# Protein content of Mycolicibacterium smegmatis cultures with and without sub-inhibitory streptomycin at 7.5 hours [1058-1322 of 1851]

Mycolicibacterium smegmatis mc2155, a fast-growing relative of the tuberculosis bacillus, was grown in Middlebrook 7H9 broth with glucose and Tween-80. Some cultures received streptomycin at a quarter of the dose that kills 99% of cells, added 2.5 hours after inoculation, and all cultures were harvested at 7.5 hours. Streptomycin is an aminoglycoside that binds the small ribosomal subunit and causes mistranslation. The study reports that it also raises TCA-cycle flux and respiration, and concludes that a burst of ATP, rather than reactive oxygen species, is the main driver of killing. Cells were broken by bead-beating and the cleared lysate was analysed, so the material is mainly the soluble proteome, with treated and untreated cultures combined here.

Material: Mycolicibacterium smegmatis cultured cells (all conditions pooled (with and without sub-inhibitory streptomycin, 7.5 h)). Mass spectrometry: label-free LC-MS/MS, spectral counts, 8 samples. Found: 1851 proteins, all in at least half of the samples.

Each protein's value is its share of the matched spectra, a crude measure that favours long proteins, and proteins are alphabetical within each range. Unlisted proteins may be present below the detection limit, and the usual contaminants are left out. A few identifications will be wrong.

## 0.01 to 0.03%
Adenine phosphoribosyltransferase (apt); arsenate reductase (arsC); asparagine synthase (glutamine-hydrolyzing) (asnB); cytidine deaminase (cdd); CinA-like protein (cinA); Coenzyme A biosynthesis bifunctional protein CoaBC (coaBC); Coproporphyrin III ferrochelatase (cpfC); Cell wall synthesis protein CwsA (cwsA); sulfate ABC transporter, ATP-binding protein (cysA); sulfate adenylytransferase, large subunit/adenylylsulfate kinase (cysNC); dihydrodipicolinate reductase, N-terminus domain protein (dapB); dCTP deaminase, dUMP-forming (dcd); dihydroxyacetone kinase, DhaK subunit (dhaK); Probable hercynylcysteine sulfoxide lyase (egtE); putative ferredoxin FdxA (FdxA); 2-amino-4-hydroxy-6- hydroxymethyldihydropteridine pyrophosphokinase (folK); Alpha-maltose-1-phosphate synthase (glgM); hypoxanthine phosphoribosyltransferase (hpt); Imidazolonepropionase (hutI); Urocanate hydratase (hutU); Enoyl-[acyl-carrier-protein] reductase [NADH] (inhA); Inositol 2-dehydrogenase (iolG); GTP-binding protein LepA (lepA); signal peptidase I (lepB); Octanoyltransferase (lipB); putative conserved lipoprotein lpph (lppH); Diaminopimelate decarboxylase (lysA); 4-alpha-glucanotransferase (malQ).
naphthoate synthase (menB); 2-succinyl-5-enolpyruvyl-6-hydroxy-3-cyclohexene-1-carboxylate synthase (menD); Peptide chaperone MftB (mftB); Mycofactocin maturase MftC (mftC); molybdenum cofactor biosynthesis protein C (moaC); molybdopterin converting factor, subunit 2 (moaE); DUF3566 domain-containing protein (MSMEG_0007); pyridoxamine 5'-phosphate oxidase family protein (MSMEG_0048); Uncharacterized protein (MSMEG_0052); ppe family protein (MSMEG_0064); translation initiation factor IF-2 protein (MSMEG_0069); Uncharacterized protein (MSMEG_0070); ESX-1 secretion-associated protein EspH (MSMEG_0080); Oxidoreductase, zinc-binding dehydrogenase family protein (MSMEG_0097); probable conserved mce associated membrane protein (MSMEG_0143); secreted protein (MSMEG_0221); CopY family transcriptional regulator (MSMEG_0230); ribosyldihydronicotinamide dehydrogenase (quinone) (MSMEG_0284); FMN-dependent monooxygenase (MSMEG_0339); acetyltransferase (MSMEG_0356); MaoC like domain protein (MSMEG_0371); conserved hypothetical protein (MSMEG_0383); putative non-ribosomal peptide synthase (MSMEG_0401); Secreted protein (MSMEG_0423); aldehyde dehydrogenase (MSMEG_0455); transcriptional regulator, TetR family protein (MSMEG_0532); trans-aconitate 2-methyltransferase (MSMEG_0629); Conserved hypothetical proline and threonine rich protein (MSMEG_0638).
Mycothiol-dependent maleylpyruvate isomerase metal-binding domain-containing protein (MSMEG_0682); Oxidoreductase, molybdopterin-binding subunit (MSMEG_0685); metallo-beta-lactamase superfamily protein (MSMEG_0775); membrane protein (MSMEG_0814); N-carbamoyl-L-amino acid amidohydrolase (MSMEG_0819); tuberculin related peptide (MSMEG_0834); cell division control protein Cdc48 (MSMEG_0858); DUF3109 family protein (MSMEG_0938); phosphoglycerate mutase family protein (MSMEG_0970); Transmembrane protein (MSMEG_0987); Acetyltransferase, gnat family protein, putative (MSMEG_1001); Glyoxalase/bleomycin resistance protein/dioxygenase (MSMEG_1021); Probable enoyl-CoA hydratase EchA17 (MSMEG_1048); phosphohydrolase (MSMEG_1061); Uncharacterized protein (MSMEG_1063); Hydrolase, alpha/beta fold family protein (MSMEG_1108); bifunctional short chain isoprenyl diphosphate synthase (MSMEG_1133); short chain dehydrogenase (MSMEG_1157); DUF7159 domain-containing protein (MSMEG_1188); serine/threonine-protein kinase PknE, putative (MSMEG_1215); ABC-type transport system periplasmic substrate-binding protein (MSMEG_1216); phosphoadenosine phosphosulfate reductase (MSMEG_1245); UvrD/Rep helicase (MSMEG_1255); Uncharacterized protein (MSMEG_1260); putative oxidoreductase (MSMEG_1291); Uricase (MSMEG_1296); UPF0336 protein MSMEG_1342 (MSMEG_1342); DinB superfamily protein (MSMEG_1356).
ABC transporter, ATP-binding protein (MSMEG_1366); Threonine rich protein (MSMEG_1393); PduH protein (MSMEG_1550); Alpha/beta hydrolase family protein (MSMEG_1567); peptidase M22, glycoprotease (MSMEG_1578); Anti-sigma-D factor RsdA sigma factor binding region domain-containing protein (MSMEG_1600); DUF5319 domain-containing protein (MSMEG_1601); Gamma-glutamylcyclotransferase (MSMEG_1734); glycerol-3-phosphate dehydrogenase 2 (MSMEG_1736); dehydrogenase (MSMEG_1794); TIGR03089 family protein (MSMEG_1823); MSMEG_1852; thymidylate kinase (MSMEG_1873); PASTA domain-containing protein (MSMEG_1887); Uncharacterized protein (MSMEG_1929); putative HpcE protein (MSMEG_2007); 3-ketoacyl-ACP/CoA redutase (MSMEG_2029); two-component system response regulator (MSMEG_2064); methyltransferase type 12 (MSMEG_2067); DUF6285 domain-containing protein (MSMEG_2068); 3-hydroxy-3-methylglutaryl-CoA lyase (MSMEG_2072); AB hydrolase-1 domain-containing protein (MSMEG_2074); superfamily protein I DNA or RNA helicase (MSMEG_2174); Peptidyl-tRNA hydrolase (MSMEG_2176); PAS domain-containing protein (MSMEG_2192); putative acyl-CoA dehydrogenase (MSMEG_2205); beta-ketothiolase (MSMEG_2207); acetyl-CoA C-acyltransferase (MSMEG_2224).
D-alanyl-D-alanine carboxypeptidase (MSMEG_2433); DUF2237 domain-containing protein (MSMEG_2446); HAD-superfamily protein hydrolase, subfamily protein IIA (MSMEG_2451); SsuA/THI5-like domain-containing protein (MSMEG_2458); [NADP+] succinate-semialdehyde dehydrogenase (MSMEG_2488); DUF3830 domain-containing protein (MSMEG_2498); ElaA protein (MSMEG_2614); domain of unknown function (306) family protein (MSMEG_2661); Limonene-1,2-epoxide hydrolase domain-containing protein (MSMEG_2698); biotin sulfoxide reductase (MSMEG_2738); inositol-1-monophosphatase (MSMEG_2762); OB-fold nucleic acid binding domain protein (MSMEG_2768); Clp amino terminal domain protein (MSMEG_2792); NADPH-dependent fmn reductase (MSMEG_2800); bacterial extracellular solute-binding protein, family protein 5 (MSMEG_2963); putative periplasmic binding protein (MSMEG_2982); Putative pre-16S rRNA nuclease (MSMEG_3026); conserved hypothetical protein (MSMEG_3027); PyrR bifunctional protein (MSMEG_3042); ABC transporter, ATPase subunit (MSMEG_3108); estradiol 17-beta-dehydrogenase 8 (MSMEG_3112); ABC transporter ATP-binding protein, possibly in EF-3 subfamily protein (MSMEG_3140); putative membrane protein (MSMEG_3144); glutamate synthase, NADH/nadph, small subunit (MSMEG_3226); SalK (MSMEG_3253); Uncharacterized protein (MSMEG_3328); Uncharacterized protein (MSMEG_3491); serine/threonine dehydratase family protein (MSMEG_3532).
ribose transport ATP-binding protein RbsA (MSMEG_3602); Oxidoreductase, zinc-binding dehydrogenase family protein (MSMEG_3603); sorbitol utilization protein SOU2 (MSMEG_3604); BFN domain-containing protein (MSMEG_3645); transcriptional regulator, MerR family protein (MSMEG_3646); GTP-binding protein EngA (MSMEG_3738); MutT/nudix family protein (MSMEG_3745); acyl-CoA synthase (MSMEG_3767); endoribonuclease L-PSP, putative (MSMEG_3782); regulatory protein GntR, HTH (MSMEG_3822); amidohydrolase 3 (MSMEG_3861); precorrin-8X methylmutase (MSMEG_3872); Low molecular weight antigen MTB12 (MSMEG_3903); Two component transcriptional regulatory protein devr (MSMEG_3944); amidohydrolase 2 (MSMEG_4043); 2-deoxy-D-gluconate 3-dehydrogenase (MSMEG_4117); Oxidoreductase, short chain dehydrogenase/reductase family protein (MSMEG_4125); Activator of Hsp90 ATPase homologue 1/2-like C-terminal domain-containing protein (MSMEG_4176); phosphoglycolate phosphatase, chromosomal (MSMEG_4183); DUF3090 domain-containing protein (MSMEG_4192); Uncharacterized protein (MSMEG_4195); LppL protein (MSMEG_4196); Pyridoxal phosphate homeostasis protein (MSMEG_4220); UDP-N-acetylmuramoyl-tripeptide--D-alanyl-D- alanine ligase (MSMEG_4231); cyclase/dehydrase (MSMEG_4251); nicotinate-nucleotide--dimethylbenzimidazole phosphoribosyltransferase (MSMEG_4275); adenylate cyclase, putative (MSMEG_4302); 5'-nucleotidase (MSMEG_4308).
dehydrogenase/reductase SDR family protein member 10 (MSMEG_4382); isochorismatase hydrolase (MSMEG_4396); Mucin (MSMEG_4399); MSMEG_4417; putative conserved transmembrane protein (MSMEG_4484); ribonuclease Z (MSMEG_4568); DNA polymerase III, delta subunit (MSMEG_4572); phosphoglycerate mutase family protein (MSMEG_4579); probable serine/threonine-protein kinase PknH, putative (MSMEG_4595); D-oliose 4-ketoreductase (MSMEG_4652); sugar ABC transporter substrate-binding protein (MSMEG_4658); IolD protein (MSMEG_4664); cytosine deaminase (MSMEG_4687); non-heme bromoperoxidase BPO-A2 (MSMEG_4707); HpcH/HpaI aldolase/citrate lyase family protein (MSMEG_4713); acyl-CoA dehydrogenase (MSMEG_4715); putative acyl-CoA dehydrogenase (MSMEG_4826); transcriptional regulator, TetR family protein (MSMEG_4847); Uncharacterized protein (MSMEG_4884); LprC protein (MSMEG_5005); Smu12A (MSMEG_5010); Lipoprotein (MSMEG_5017); flavin-containing monooxygenase FMO (MSMEG_5022); short chain alcohol dehydrogenase (MSMEG_5053); Cytokinin riboside 5'-monophosphate phosphoribohydrolase (MSMEG_5087); Putative pterin-4-alpha-carbinolamine dehydratase (MSMEG_5150); regulatory protein GntR, HTH (MSMEG_5201); NAD(P)H nitroreductase acg (MSMEG_5246).
Phospholipase, patatin family protein (MSMEG_5285); Seven-bladed beta-propeller protein MSMEG_5308 (MSMEG_5308); Uncharacterized protein (MSMEG_5325); SIS domain protein (MSMEG_5330); N-acetyltransferase domain-containing protein (MSMEG_5352); exopolyphosphatase (MSMEG_5413); 2-hydroxy-3-oxopropionate reductase (MSMEG_5477); acyl-CoA dehydrogenase fadE12 (MSMEG_5494); acetyl-CoA acetyltransferase (MSMEG_5521); D-mannonate oxidoreductase (MSMEG_5576); amino-acid acetyltransferase (MSMEG_5612); immunogenic protein MPT63 (MSMEG_5617); acetyl-coenzyme a carboxylase carboxyl transferase (MSMEG_5642); ABC transporter domain-containing protein (MSMEG_5645); glyoxalase/bleomycin resistance protein/dioxygenase (MSMEG_5678); DNA-binding protein (MSMEG_5685); DNA or RNA helicase of superfamily protein II (MSMEG_5706); cyclase/dehydrase (MSMEG_5736); glyoxalase family protein (MSMEG_5827); Dyp-type peroxidase (MSMEG_5829); aldehyde dehydrogenase (NAD) family protein (MSMEG_5859); short chain dehydrogenase (MSMEG_5862); serine esterase, cutinase family protein (MSMEG_5878); short chain dehydrogenase (MSMEG_5885); coenzyme A transferase, subunit B (MSMEG_6003); Biphenyl-2,3-diol 1,2-dioxygenase (MSMEG_6036); IrpA (MSMEG_6059); Uncharacterized tRNA/rRNA methyltransferase MSMEG_6073/MSMEI_5913 (MSMEG_6073).
LpqE protein (MSMEG_6078); Uncharacterized protein (MSMEG_6145); secreted protein (MSMEG_6180); serine protease (MSMEG_6183); anion-transporting ATPase (MSMEG_6193); cysteine synthase/cystathionine beta-synthase family protein (MSMEG_6203); SIMPL domain-containing protein (MSMEG_6215); FAD binding domain protein (MSMEG_6283); ABC transporter, ATP-binding protein (MSMEG_6309); lipolytic enzyme, G-D-S-L (MSMEG_6317); penicillin-binding protein, transpeptidase (MSMEG_6319); diol dehydrase gamma subunit (MSMEG_6320); glycerol dehydratase large subunit (MSMEG_6321); 3-keto-5-aminohexanoate cleavage enzyme (MSMEG_6373); methyltransferase type 11 (MSMEG_6483); sulfate/thiosulfate import ATP-binding protein CysA 2 (MSMEG_6521); NADH:flavin oxidoreductase/nadh oxidase (MSMEG_6603); transcriptional regulatory protein (MSMEG_6605); C5-O-methyltransferase (MSMEG_6663); lactoylglutathione lyase (MSMEG_6743); ABC transporter ATP-binding protein (MSMEG_6802); aldehyde dehydrogenase (MSMEG_6874); putative hydrolase (MSMEG_6906); ABC transporter, ATP-binding protein GluA (MSMEG_6911); putative transcriptional regulatory protein (MSMEG_6913); S-methyl-5'-thioadenosine phosphorylase (mtnP); DNA-binding response regulator MtrA (mtrA); UDP-N-acetylenolpyruvoylglucosamine reductase (murB).
nicotinate-nucleotide pyrophosphorylase (nadC); GTPase Obg (obg); trehalose-phosphatase (otsB); phosphoribosylformylglycinamidine synthase, PurS protein (purS); Orotidine 5'-phosphate decarboxylase (pyrF); ribonuclease P protein component (rnpA); Ribosomal RNA small subunit methyltransferase H (rsmH); Holliday junction branch migration complex subunit RuvA (ruvA); L-seryl-tRNA selenium transferase (selA); ribosomal RNA small subunit methyltransferase B (sun); tRNA N6-adenosine threonylcarbamoyltransferase (tsaD); excinuclease ABC, A subunit (uvrA); Endoribonuclease YbeY (ybeY).